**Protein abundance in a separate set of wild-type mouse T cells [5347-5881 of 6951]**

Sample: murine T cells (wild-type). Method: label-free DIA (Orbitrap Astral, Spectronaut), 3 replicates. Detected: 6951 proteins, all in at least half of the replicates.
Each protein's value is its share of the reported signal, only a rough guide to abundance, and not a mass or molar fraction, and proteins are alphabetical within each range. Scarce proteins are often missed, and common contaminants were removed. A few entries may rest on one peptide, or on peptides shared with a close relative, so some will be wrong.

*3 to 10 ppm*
symbol,protein_id
Aagab,Q8R2R3
Abcb6,Q9DC29
Abcb8,Q9CXJ4
Abcg2,Q7TMS5
Abhd13,Q80UX8
Acbd5,Q5XG73
Acsl3,Q9CZW4
Acsl6,Q91WC3
Acvrl1,Q61288
Adam10,O35598
Adam19,O35674
Adat1,Q9JHI2
Adat2,Q6P6J0
Aen,Q9CZI9
Aida,Q8C4Q6
Ak6,Q8VCP8
Akap1,O08715
Alg1,Q921Q3
Alkbh1,P0CB42
Alkbh4,Q9D8F1
Alkbh8,Q80Y20
Als2,Q920R0
Ammecr1,Q9JHT5
Ankmy2,Q3TPE9
Ankrd11,E9Q4F7
Ap4b1,Q9WV76
Ap4e1,Q80V94
Arap2,Q8BZ05
Arid3b,Q9Z1N7
Arl14ep,Q8BIX3
Arl6,O88848
Asxl2,Q8BZ32
Atf7,Q8R0S1
Atg2a,Q6P4T0
Atp5mj,P56379
Atp8b2,P98199
Atp9b,P98195
Atrip,Q8BMG1
Atxn1l,P0C7T6
Avpi1,Q9D7H4
B1ARW8,B1ARW8
B3GNT2,Q9Z222
Bach2,P97303
Bad,Q61337
Bap1,Q99PU7
Bckdha,P50136
Bcl2l11,O54918
Bet1,O35623
Bicra,F8VPZ9
Birc3,O08863
Bloc1s6,Q9R0C0
Bmi1,P25916
Brca2,P97929
Brms1l,Q3U1T3
Bst1,Q64277
C1galt1c1,Q9JMG2
C2cd2l,Q80X80
Ca2,P00920
Camkk2,Q8C078
Camsap1,A2AHC3
Capn7,Q9R1S8
Card19,Q9D1I2
Cars2,Q8BYM8
Casp7,P97864
Casp9,Q8C3Q9
Ccdc51,Q3URS9
Ccdc91,Q9D8L5
Ccnb2,P30276
Ccnl2,Q9JJA7
Ccny,Q8BGU5
Cct6b,Q61390
Cd200,O54901
Cd36,Q08857
Cd80,Q00609
Cd96,Q3U0X8
Cdc20,Q9JJ66
Cdc42bpg,Q80UW5
Cdh1,P09803
Cdin1,Q3U4G0
Cdk8,Q8R3L8
Cdkal1,Q91WE6
Cdkn2b,P55271
Cds2,Q99L43
Cemip2,Q5FWI3
Cenph,Q9QYM8
Cep162,Q6ZQ06
Cers6,Q8C172
Cfap418,Q3UJP5
Cfap54,Q8C6S9
Chac2,Q9CQG1
Chchd7,Q8K2Q5
Chek2,Q9Z265
Chic2,Q9D9G3
Chmp1b2,Q9CQD4
Ciao2a,Q9DCL2
Cldnd1,Q9CQX5
Cmah,Q61419
Cox10,Q8CFY5
Cox7a2l,Q61387
Cpap,Q569L8
Cpm,Q80V42
Cr1l,Q64735
Crabp2,P22935
Cradd,O88843
Crcp,O35427
Cwc25,Q9DBF7
Cxcr4,P70658
D8Ertd738e,Q8R1F0
Daam1,Q8BPM0
Dapk3,O54784
Dapp1,Q9QXT1
Dclre1c,Q8K4J0
Dcp1b,Q3U564
Dennd10,Q9D8N2
Derl2,Q8BNI4
Dffb,O54788
Dgat1,Q9Z2A7
Dhx34,Q9DBV3
Dhx57,Q6P5D3
Dnase2,P56542
Dnlz,Q9D113
Donson,Q9QXP4
Dop1b,Q3UHQ6
Dpcd,Q8BPA8
Dpp4,P28843
Drosha,Q5HZJ0
Dus4l,Q32M08
Dusp19,Q8K4T5
Dxo,O70348
Ebpl,Q9D0P0
Ecd,Q9CS74
Edem3,Q2HXL6
Eef1akmt4,P0DPE0
Eif1ad,Q3THJ3
Eif2ak4,Q9QZ05
Elac1,Q8VEB6
Elf2,Q9JHC9
Elf4,Q9Z2U4
Elmo2,Q8BHL5
Elovl5,Q8BHI7
Emc6,Q9CQW0
Entpd1,P55772
Epc1,Q8C9X6
Epcam,Q99JW5
Epsti1,Q8VDI1
Exoc6b,A6H5Z3
Fads1,Q920L1
Fam120b,Q6RI63
Fam185a,Q7TPD2
Fam193a,Q8CGI1
Fam210a,Q8BGY7
Fam241a,Q9CZL2
Fam32a,Q9CR80
Fbxo2,Q80UW2
Fbxo42,Q6PDJ6
Fcer1g,P20491
Fcho2,Q3UQN2
Fchsd1,Q6PFY1
Fchsd2,Q3USJ8
Fcsk,Q7TMC8
Ferry3,Q91YN0
Fig4,Q91WF7
Fkbpl,O35450
Foxred1,Q3TQB2
Fry,E9Q8I9
Fuom,Q8R2K1
Fyco1,Q8VDC1
Fyttd1,Q91Z49
Gabarapl1,Q8R3R8
Galc,P54818
Gas2,P11862
Gatad1,Q920S3
Gipc2,Q9Z2H7
Gnb4,P29387
Gnptab,Q69ZN6
Gon4l,Q9DB00
Gorasp1,Q91X51
Gpat4,Q8K2C8
Gpn2,Q8VEJ1
Gpr171,Q8BG55
Gramd1a,Q8VEF1
Gstcd,Q5RL51
Gstm5,P48774
Gtf2h1,Q9DBA9
Gtf2h3,Q8VD76
Gtf2h5,Q8K2X8
Gtf3c6,Q9D8P7
Gtpbp2,Q3UJK4
Gusb,P12265
Gzmf,P08883
H2ac21,Q64522
Haspin,Q9Z0R0
Hax1,O35387
Hdac8,Q8VH37
Heatr5a,Q5PRF0
Hgsnat,Q3UDW8
Hivep1,Q03172
Hlcs,Q920N2
Hmces,Q8R1M0
Hps3,Q91VB4
Ier3ip1,Q9CR20
Ifi204,P0DOV2
Ifng,P01580
Ift22,Q9DAI2
Ikzf2,P81183
Ikzf4,Q8C208
Il3ra,P26952
Ing1,Q9QXV3
Ing2,Q9ESK4
Ing5,Q9D8Y8
Ino80,Q6ZPV2
Ino80d,Q66JY2
Ints15,Q8BGA7
Iqcb1,Q8BP00
Iqsec1,Q8R0S2
Irak1,Q62406
Irf9,Q61179
Irgm2,A0A140LIF8
Isca1,Q9D924
Isoc2b,Q9DCC7
Itga5,P11688
Itk,Q03526
Itm2b,O89051
Jade2,Q6ZQF7
Jmjd1c,Q69ZK6
Kansl2,Q8BQR4
Katnb1,Q8BG40
Kctd10,Q922M3
Kif18a,Q91WD7
Klhl25,Q8R2P1
Letmd1,Q924L1
Lgals7,O54974
Lin37,Q9D8N6
Lin9,Q8C735
Lmo4,P61969
Lpcat1,Q3TFD2
Lrch2,Q3UMG5
Lrr1,D3YY91
Lrrc20,Q8CI70
Lysmd1,Q9D0E3
Maf1,Q9D0U6
Map2k5,Q9WVS7
Map3k5,O35099
Mapk6,Q61532
Mapk8,Q91Y86
Mast3,Q3U214
Mccc1,Q99MR8
Mcm9,Q2KHI9
Mcrip2,Q9CQB2
Med26,Q7TN02
Med27,Q9DB40
Mettl17,Q3U2U7
Mettl18,Q9CZ09
Mettl9,Q9EPL4
Mgme1,Q9CXC3
Micall1,Q8BGT6
Micall2,Q3TN34
Micos10,Q7TNS2
Milr1,Q3TB92
Mindy2,Q6PDI6
Mllt10,O54826
Mllt11,P97783
Mllt3,A2AM29
Mmab,Q9D273
Mon1a,Q6PDG8
Mon1b,Q8BMQ8
Mpc1,P63030
Mphosph8,Q3TYA6
Mrfap1,Q9CQL7
Mrm1,Q99J25
Mrm3,Q5ND52
Mrpl14,Q9D1I6
Mrpl16,Q99N93
Mrpl2,Q9D773
Mrpl20,Q9CQL4
Mrpl32,Q9DCI9
Mrpl33,Q9CQP0
Mrpl34,Q99N91
Mrpl35,Q9CQL6
Mrpl49,Q9CQ40
Mrpl51,Q9CPY1
Mrpl54,Q9CPW3
Mrpl57,Q9CQF8
Mrtfb,P59759
Mtbp,Q8BJS8
Mthfsd,Q3URQ7
Mtif2,Q91YJ5
Mtrf1l,Q8BJU9
Mvb12b,Q6KAU4
N4bp2l2,Q8JZS6
Naaa,Q9D7V9
Ncf4,P97369
Ncoa1,P70365
Ncoa7,Q6DFV7
Ndufaf1,Q9CWX2
Ndufaf3,Q9JKL4
Ndufaf4,Q9D1H6
Ndufb5,Q9CQH3
Ndufb9,Q9CQJ8
Nfic,P70255
Nfkbie,O54910
Nme3,Q9WV85
Nme4,Q9WV84
Nmnat3,Q99JR6
Noct,O35710
Nopchap1,Q9CX66
Nos1,Q9Z0J4
Npat,Q8BMA5
Nr2c2,P49117
Nudt1,P53368
Nudt18,Q3U2V3
Nudt8,Q9CR24
Ocrl,Q6NVF0
Odf2,A3KGV1
Orc1,Q9Z1N2
Orc6,Q9WUJ8
Oxnad1,Q8VE38
P3h1,Q3V1T4
Paat,Q9D2Q3
Pabir1,Q9DB52
Pacc1,Q9D771
Pacs2,Q3V3Q7
Pacsin1,Q61644
Pank3,Q8R2W9
Parl,Q5XJY4
Pars2,Q8CFI5
Pbx2,O35984
Pced1b,Q8BGX1
Pcgf6,Q99NA9
Pclaf,Q9CQX4
Pdcd2l,Q8C5N5
Pde4a,O89084
Pdzd11,Q9CZG9
Pecam1,Q08481
Peds1,Q99LQ7
Pex10,B1AUE5
Pex11b,Q9Z210
Pex26,Q8BGI5
Pglyrp1,O88593
Phaf1,Q922R1
Phf12,Q5SPL2
Phf8,Q80TJ7
Phip,Q8VDD9
Phka2,Q8BWJ3
Pias2,Q8C5D8
Pigu,Q8K358
Pip4p1,Q3TWL2
Pip4p2,Q9CZX7
Pip5k1c,O70161
Pja2,Q80U04
Pknox1,O70477
Pkp2,Q9CQ73
Pla2g12a,Q9EPR2
Pla2g6,P97819
Plcd1,Q8R3B1
Plekha3,Q9ERS4
Plscr3,Q9JIZ9
Plxnb2,B2RXS4
Poc1a,Q8JZX3
Polr3e,Q9CZT4
Polr3gl,Q8R0C0
Polr3k,Q9CQZ7
Pon2,Q62086
Pop5,Q9DB28
Ppp1r13b,Q62415
Ppp1r35,Q9D8C8
Ppp1r3g,Q9CW07
Ppp3r1,Q63810
Procr,Q64695
Pros1,Q08761
Psmc3ip,O35047
Ptdss1,Q99LH2
Ptpra,P18052
Ptrhd1,D3Z4S3
Pyurf,Q9D1C3
Q5XFZ0,Q5XFZ0
Q8BGC1,Q8BGC1
Q8C3W1,Q8C3W1
Q8VE95,Q8VE95
Q9CYI0,Q9CYI0
Q9D2X8,Q9D2X8
Q9D9H8,Q9D9H8
Qrsl1,Q9CZN8
Rab43,Q8CG50
Rab6b,P61294
Rad51c,Q924H5
Ralgapa1,Q6GYP7
Rasgrp4,Q8BTM9
Rb1cc1,Q9ESK9
Rbfa,Q6P3B9
Rbm28,Q8CGC6
Rbm45,Q8BHN5
Rcbtb1,Q6NXM2
Recql,Q9Z129
Recql5,Q8VID5
Rfc1,P35601
Rgn,Q64374
Rhbdd1,Q8BHC7
Rinl,Q80UW3
Rmi1,Q9D4G9
Rnf115,Q9D0C1
Rnf121,Q8R1Z9
Rnf141,Q99MB7
Rnf185,Q91YT2
Rnf5,O35445
Rps6kb2,Q9Z1M4
Rrm2b,Q6PEE3
Rrp36,Q3UFY0
Rxrb,P28704
Sac3d1,A6H687
Saraf,Q8R3Q0
Scarb1,Q61009
Sdad1,Q80UZ2
Sdhc,Q9CZB0
Selenot,P62342
Sell,P18337
Septin8,Q8CHH9
Serf2,P84102
Serinc3,Q9QZI9
Sh2d5,Q8JZW5
Sidt2,Q8CIF6
Skap2,Q3UND0
Slamf1,Q9QUM4
Slc12a2,P55012
Slc20a1,Q61609
Slc27a1,Q60714
Slc27a4,Q91VE0
Slc30a9,Q5IRJ6
Slc35b3,Q922Q5
Slc35c1,Q8BLX4
Slc39a10,Q6P5F6
Slc39a14,Q75N73
Slc6a6,O35316
Slfn9,B1ARD6
Smad1,P70340
Smad3,Q8BUN5
Smpd1,Q04519
Smyd2,Q8R5A0
Snrnp48,Q9D361
Snx20,Q9D2Y5
Sorbs3,Q9R1Z8
Sos2,Q02384
Spint2,Q9WU03
Sppl2a,Q9JJF9
Srfbp1,Q9CZ91
St3gal4,Q91Y74
Stard3nl,Q9DCI3
Stard5,Q9EPQ7
Strada,Q3UUJ4
Stx16,Q8BVI5
Syne1,Q6ZWR6
Syngr2,O55101
Tanc2,A2A690
Taok2,Q6ZQ29
Tbck,Q8BM85
Tent2,Q91YI6
Tent5a,D3Z5S8
Tepsin,Q3U3N6
Tet2,Q4JK59
Thap11,Q9JJD0
Thbs1,P35441
Timm21,Q8CCM6
Timmdc1,Q8BUY5
Tmem115,Q9WUH1
Tmem163,Q8C996
Tmem167a,Q9CR64
Tmem19,Q91W52
Tmem205,Q91XE8
Tmem41b,Q8K1A5
Tmem68,Q9D850
Tmem9b,Q9JJR8
Tmub1,Q9JMG3
Tmx4,Q8C0L0
Tnk2,O54967
Tomm5,B1AXP6
Tpk1,Q9R0M5
Tpmt,O55060
Tpst2,O88856
Trappc2,Q9CQP2
Trdmt1,O55055
Trim14,Q8BVW3
Trim27,Q62158
Trim35,Q8C006
Trim36,Q80WG7
Trim59,Q922Y2
Trim65,Q8BFW4
Trit1,Q80UN9
Trmt44,Q9D2Q2
Troap,B7ZNG4
Tsen2,Q6P7W5
Tspo,P50637
Ttc14,Q9CSP9
Ttc7b,E9Q6P5
Ttpal,Q9D3D0
Tyk2,Q9R117
Tyw1,Q8BJM7
Ubald2,Q8BQH4
Ube3d,Q8BX13
Ubl3,Q9Z2M6
Ublcp1,Q8BGR9
Ubr3,Q5U430
Ugcg,O88693
Uqcc2,Q9CQY6
Urgcp,Q5NCI0
Urm1,Q9D2P4
Uros,P51163
Usb1,Q91W78
Use1,Q9CQ56
Usp11,Q99K46
Utp11,Q9CZJ1
Vav3,Q9R0C8
Vkorc1l1,Q6TEK5
Vrk2,Q8BN21
Wdr24,Q8CFJ9
Xaf1,Q5NBU8
Yeats2,Q3TUF7
Yipf6,Q8BR70
Yju2b,Q9D516
Zbtb14,Q08376
Zbtb7b,Q64321
Zcchc10,Q9CX48
Zcchc7,B1AX39
Zdhhc2,P59267
Zeb1,Q64318
Zfand5,O88878
Zfpm1,O35615
Zfyve1,Q810J8
Zfyve16,Q80U44
Zhx1,P70121
Zhx3,Q8C0Q2
Znf143,O70230
Znf219,Q6IQX8
Znf24,Q91VN1
Znf414,Q9DCK4
Zscan26,Q5RJ54